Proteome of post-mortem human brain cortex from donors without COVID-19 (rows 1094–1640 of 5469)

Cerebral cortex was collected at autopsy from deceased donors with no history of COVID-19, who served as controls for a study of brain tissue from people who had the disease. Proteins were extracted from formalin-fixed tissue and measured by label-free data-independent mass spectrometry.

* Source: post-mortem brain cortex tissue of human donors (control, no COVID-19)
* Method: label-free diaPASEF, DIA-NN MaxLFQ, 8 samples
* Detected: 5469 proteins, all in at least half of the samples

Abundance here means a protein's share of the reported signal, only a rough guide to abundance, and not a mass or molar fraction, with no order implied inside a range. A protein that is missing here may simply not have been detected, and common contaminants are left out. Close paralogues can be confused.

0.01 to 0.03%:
symbol	protein id
ABI1	Q8IZP0
ABRACL	Q9P1F3
ACAA1	P09110
ACAA2	P42765
ACAD8	Q9UKU7
ACAN	P16112
ACO1	P21399
ACOT9	Q9Y305
ACSL3	O95573
ACSL6	Q9UKU0
ACSS1	Q9NUB1
ADO	Q96SZ5
ADSS2	P30520
AGK	Q53H12
AGL	P35573
AHSA1	O95433
AIFM1	O95831
AK5	Q9Y6K8
ALCAM	Q13740
AMPD2	Q01433
ANK3	Q12955
ANKS1B	Q7Z6G8
ANLN	Q9NQW6
ANP32A	P39687
AP1S1	P61966
AP3B2	Q13367
AP3D1	O14617
ARHGEF2	Q92974
ARHGEF6	Q15052
ARL8B	Q9NVJ2
ASRGL1	Q7L266
ATG7	O95352
ATP1B3	P54709
ATP5IF1	Q9UII2
ATP5MK	Q96IX5
ATP6V1G2	O95670
ATP9A	O75110
BAG6	P46379
BAIAP2	Q9UQB8
BANF1	O75531
C1QC	P02747
C4A/C4B	P0C0L4
CAB39L	Q9H9S4
CADM1	Q9BY67
CAMK1D	Q8IU85
CAMK4	Q16566
CAMKV	Q8NCB2
CAPN5	O15484
CAPNS1	P04632
CAPS	Q13938
CAPZA1	P52907
CARS1	P49589
CBS	P35520
CCDC6	Q16204
CCK	P06307
CDC37	Q16543
CDH2	P19022
CFL2	Q9Y281
CHCHD6	Q9BRQ6
CHMP1B	Q7LBR1
CHMP2A	O43633
CHP1	Q99653
CIRBP	Q14011
CLIC1	O00299
CLIP2	Q9UDT6
CLVS2	Q5SYC1
CMTM4	Q8IZR5
COMMD4	Q9H0A8
COPS3	Q9UNS2
CORO1C	Q9ULV4
COX7A2L	O14548
CPE	P16870
CPPED1	Q9BRF8
CREG1	O75629
CRK	P46108
CRTAC1	Q9NQ79
CSDE1	O75534
CYB5B	O43169
CYB5R1	Q9UHQ9
DCTN6	O00399
DDB1	Q16531
DEFA1/DEFA3	P59665
DHX9	Q08211
DLG2	Q15700
DMXL2	Q8TDJ6
DNAJA2	O60884
DNAJA3	Q96EY1
DNAJB6	O75190
DNM2	P50570
DPP10	Q8N608
DYNC1I1	O14576
DYNC1I2	Q13409
DYNC1LI1	Q9Y6G9
DYNLRB1	Q9NP97
EIF2S3	P41091
EIF3D	O15371
EIF3I	Q13347
EIF4E	P06730
ENOPH1	Q9UHY7
EPG5	Q9HCE0
EPRS1	P07814
EXOC4	Q96A65
FAHD1	Q6P587
FAHD2A	Q96GK7
FGF12	P61328
FMNL2	Q96PY5
FN3K	Q9H479
FOLH1	Q04609
GAS7	O60861
GFUS	Q13630
GIT1	Q9Y2X7
GJA1	P17302
GNA13	Q14344
GNAI2	P04899
GNL1	P36915
GPC1	P35052
GPR37	O15354
GRIN1	Q05586
GRM2	Q14416
GRM3	Q14832
GSTM1/GSTM5	P09488
GSTT1	P30711
H2AC20/H2AC18	Q16777
HARS1	P12081
HDHD2	Q9H0R4
HIBADH	P31937
HLA-A	P04439
HMGB2	P26583
HNRNPL	P14866
HNRNPR	O43390
HPCAL4	Q9UM19
HPX	P02790
HSD17B12	Q53GQ0
IDH1	O75874
IGBP1	P78318
IGKV3D-11/IGKV3-11	A0A0A0MRZ8
ILF2	Q12905
IPO7	O95373
IQSEC1	Q6DN90
ITPK1	Q13572
IVD	P26440
KARS1	Q15046
KCNA2	P16389
KCNA3	P22001
KIF1A	Q12756
LAMC1	P11047
LASP1	Q14847
LCMT1	Q9UIC8
LGALS3BP	Q08380
LGI1	O95970
LGI3	Q8N145
LRPAP1	P30533
LTA4H	P09960
LYRM4	Q9HD34
MADD	Q8WXG6
MFN2	O95140
MFSD4A	Q8N468
MGLL	Q99685
MGST3	O14880
MT-ATP6	P00846
MT3	P25713
MTCH1	Q9NZJ7
MTPN	P58546
MTSS2	Q765P7
MVP	Q14764
MYH14	Q7Z406
NAGK	Q9UJ70
NAP1L4	Q99733
NARS1	O43776
NAXE	Q8NCW5
NCALD	P61601
NCKIPSD	Q9NZQ3
NDUFA12	Q9UI09
NDUFA5	Q16718
NDUFAF3	Q9BU61
NDUFB1	O75438
NDUFB9	Q9Y6M9
NDUFS6	O75380
NDUFV3	P56181
NENF	Q9UMX5
NHERF1	O14745
NID1	P14543
NIPSNAP3A	Q9UFN0
NIT1	Q86X76
NIT2	Q9NQR4
NME3	Q13232
NSFL1C	Q9UNZ2
OCIAD1	Q9NX40
OGA	O60502
OGT	O15294
PAK1	Q13153
PAM	P19021
PCDH1	Q08174
PCP4	P48539
PCYT2	Q99447
PDE2A	O00408
PEF1	Q9UBV8
PEX5L	Q8IYB4
PFDN6	O15212
PGM3	O95394
PGRMC2	O15173
PHF24	Q9UPV7
PI4KB	Q9UBF8
PITPNA	Q00169
PLEKHB1	Q9UF11
PLPPR4	Q7Z2D5
PLS3	P13797
POR	P16435
PPIF	P30405
PPIL1	Q9Y3C6
PPM1A	P35813
PPP2R2A	P63151
PPP2R5D	Q14738
PRKAR1A	P10644
PSIP1	O75475
PSMB4	P28070
PSMC2	P35998
PSMC3	P17980
PSMC4	P43686
PSMD11	O00231
PSMD2	Q13200
PSMD6	Q15008
PSPC1	Q8WXF1
PTEN	P60484
PTK2	Q05397
PTPRE	P23469
QKI	Q96PU8
RAB5B	P61020
RAB6B	Q9NRW1
RAB8B	Q92930
RAD23B	P54727
RARS1	P54136
RBMX/RBMXL1	P38159
RBP1	P09455
RCN1	Q15293
RGS7	P49802
RHOA	P61586
RHOT1	Q8IXI2
ROGDI	Q9GZN7
RPH3A	Q9Y2J0
RPL11	P62913
RPL17	P18621
RPL22	P35268
RPL34	P49207
RPL5	P46777
RPL9	P32969
RPS14	P62263
RPS21	P63220
RPS23	P62266
RPS5	P46782
RSU1	Q15404
RTCB	Q9Y3I0
SAR1A	Q9NR31
SBF1	O95248
SCAI	Q8N9R8
SCN2A	Q99250
SCN2B	O60939
SCN3B	Q9NY72
SEC14L2	O76054
SEC22B	O75396
SERPINB6	P35237
SET	Q01105
SETD7	Q8WTS6
SHANK3	Q9BYB0
SIAE	Q9HAT2
SLC12A2	P55011
SLC24A2	Q9UI40
SLC25A13	Q9UJS0
SLC25A25	Q6KCM7
SLC25A27	O95847
SLC25A6	P12236
SLC30A3	Q99726
SLC30A9	Q6PML9
SLC6A11	P48066
SLC6A17	Q9H1V8
SLC8A1	P32418
SNTA1	Q13424
SOD3	P08294
SORBS2	O94875
SORD	Q00796
SORT1	Q99523
SRCIN1	Q9C0H9
SRM	P19623
SRSF7	Q16629
STXBP6	Q8NFX7
SULT4A1	Q9BR01
SVIP	Q8NHG7
SYNPO	Q8N3V7
SYT5	O00445
TAGLN2	P37802
TBC1D24	Q9ULP9
TBCB	Q99426
TFAM	Q00059
TIMM10	P62072
TIMM44	O43615
TIPRL	O75663
TLN2	Q9Y4G6
TMA7	Q9Y2S6
TMEM126A	Q9H061
TMEM205	Q6UW68
TMEM65	Q6PI78
TMSB4X	P62328
TMT1A	Q9H8H3
TMX3	Q96JJ7
TOMM20	Q15388
TOMM70	O94826
TPD52L2	O43399
TPPP3	Q9BW30
TPRG1L	Q5T0D9
TRAPPC1	Q9Y5R8
TRAPPC5	Q8IUR0
TTC1	Q99614
TTYH2	Q9BSA4
TUSC2	O75896
TWF1	Q12792
TWF2	Q6IBS0
TXNDC17	Q9BRA2
TXNRD2	Q9NNW7
UBE2D2	P62837
UBE2I	P63279
UBE2V2	Q15819
UBL4A	P11441
UFM1	P61960
UQCC2	Q9BRT2
USP9X	Q93008
VBP1	P61758
VPS26A	O75436
VPS26B	Q4G0F5
VPS4A	Q9UN37
WBP2	Q969T9
WDR13	Q9H1Z4
XRCC6	P12956

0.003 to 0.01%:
gene name	accession
ACTN2	P35609
ACYP1	P07311
ADAM10	O14672
ADISSP	Q9GZN8
AK2	P54819
AKAP12	Q02952
ALDH1L2	Q3SY69
AP3M2	P53677
APOL2	Q9BQE5
ASPA	P45381
AVL9	Q8NBF6
BCAS1	O75363
BLMH	Q13867
BPHL	Q86WA6
BSCL2	Q96G97
BSN	Q9UPA5
C2CD2L	O14523
CA4	P22748
CALB1	P05937
CALB2	P22676
CARNS1	A5YM72
CASK	O14936
CCNY	Q8ND76
CD81	P60033
CEP170B	Q9Y4F5
CHMP6	Q96FZ7
CKAP5	Q14008
COA3	Q9Y2R0
COASY	Q13057
COPA	P53621
COPB2	P35606
CPNE1	Q99829
CPNE5	Q9HCH3
CPQ	Q9Y646
CSE1L	P55060
CSNK2A2	P19784
CUL4B	Q13620
CUL5	Q93034
CYB5A	P00167
CZIB	Q9NWV4
DBT	P11182
DDOST	P39656
DDX17	Q92841
DIRAS1	O95057
DIRAS2	Q96HU8
DLG3	Q92796
DNAJC11	Q9NVH1
DPP3	Q9NY33
DPP7	Q9UHL4
DTD1	Q8TEA8
DYNC1LI2	O43237
EEF1B2	P24534
EEF1D	P29692
EIF5	P55010
ELAVL1	Q15717
ELAVL4/ELAVL2/ELAVL3	P26378
EMD	P50402
EPN1	Q9Y6I3
ERP44	Q9BS26
ETFDH	Q16134
FAF1	Q9UNN5
FAHD2B/FAHD2A	Q6P2I3
FECH	P22830
FMN2	Q9NZ56
FN1	P02751
FN3KRP	Q9HA64
GABBR1	Q9UBS5
GABBR2	O75899
GABRG2	P18507
GALK1	P51570
GAPVD1	Q14C86
GART	P22102
GCDH	Q92947
GCLC	P48506
GLOD4	Q9HC38
GLS2	Q9UI32
GMPR2	Q9P2T1
GNA11	P29992
GNB5	O14775
GOLGA7B	Q2TAP0
GPHN	Q9NQX3
GRIA3	P42263
GYG1	P46976
HAPLN4	Q86UW8
HEXB	P07686
HMOX2	P30519
HSPG2	P98160
IAH1	Q2TAA2
IARS2	Q9NSE4
IGHG3	P01860
IGHV3-7	P01780
IPO5	O00410
ISOC1	Q96CN7
ITGB1	P05556
ITPR1	Q14643
KHSRP	Q92945
KNG1	P01042
LMAN2	Q12907
LONP1	P36776
MATR3	P43243
MCAM	P43121
MKS1	Q9NXB0
MLEC	Q14165
MLF2	Q15773
MPC2	O95563
MPP2	Q14168
MRRF	Q96E11
MRTO4	Q9UKD2
MSRA	Q9UJ68
MT-ND2	P03891
MYO18A	Q92614
MYO1D	O94832
NAMPT	P43490
NAP1L1	P55209
NCLN	Q969V3
NDRG3	Q9UGV2
NDUFB3	O43676
NECAB2	Q7Z6G3
NFS1	Q9Y697
NHERF2	Q15599
NME2P1/NME2	O60361
NONO	Q15233
NPTXR	O95502
NT5E	P21589
NTMT1	Q9BV86
NUDC	Q9Y266
NUDT16	Q96DE0
NUDT21	O43809
NUMA1	Q14980
OSBP	P22059
PDE1B	Q01064
PDE6D	O43924
PGAM5	Q96HS1
PGK2	P07205
PGM2	Q96G03
PI4KA	P42356
PICK1	Q9NRD5
PIP5K1C	O60331
PITPNB	P48739
PLXNA1	Q9UIW2
PLXNA4	Q9HCM2
PMVK	Q15126
PNP	P00491
PPA2	Q9H2U2
PPFIA3	O75145
PPM1H	Q9ULR3
PRCP	P42785
PRKRA	O75569
PRMT5	O14744
PRPH	P41219
PRPSAP2	O60256
PSMD12	O00232
PSMF1	Q92530
RAB12	Q6IQ22
RAB23	Q9ULC3
RAB27B	O00194
RAB2B	Q8WUD1
RAB39B	Q96DA2
RABGGTA	Q92696
RAC2/RAC1	P15153
RAD23A/RAD23B	P54725
RALB	P11234
RAPGEF2	Q9Y4G8
RBBP4/RBBP7	Q09028
RDH14	Q9HBH5
RMDN3	Q96TC7
RPE	Q96AT9
RPL21	P46778
RPL23A	P62750
RPL3	P39023
RPL38	P63173
RPL7A	P62424
RPN1	P04843
RPS2	P15880
RPS24	P62847
RPS27/RPS27L	P42677
RPS6	P62753
RUVBL2	Q9Y230
SEC11A	P67812
SEC31A	O94979
SERPING1	P05155
SGIP1	Q9BQI5
SHISA4	Q96DD7
SLC9A6	Q92581
SLIRP	Q9GZT3
SMAP1	Q8IYB5
SPTBN4	Q9H254
SRSF1	Q07955
SRSF2	Q01130
SSR4	P51571
STK39	Q9UEW8
STRAP	Q9Y3F4
SYT7	O43581
TACO1	Q9BSH4
TARS1	P26639
THNSL1	Q8IYQ7
TIGAR	Q9NQ88
TIMM50	Q3ZCQ8
TIMM9	Q9Y5J7
TINAGL1	Q9GZM7
TMED7	Q9Y3B3
TMX4	Q9H1E5
TNC	P24821
TRAPPC4	Q9Y296
TSTD1	Q8NFU3
TTC7B	Q86TV6
TTLL1	O95922
TUBB2B	Q9BVA1
TXNDC12	O95881
TXNDC5	Q8NBS9
UBA6	A0AVT1
UFD1	Q92890
USP12/USP46	O75317
WDR77	Q9BQA1
XPO1	O14980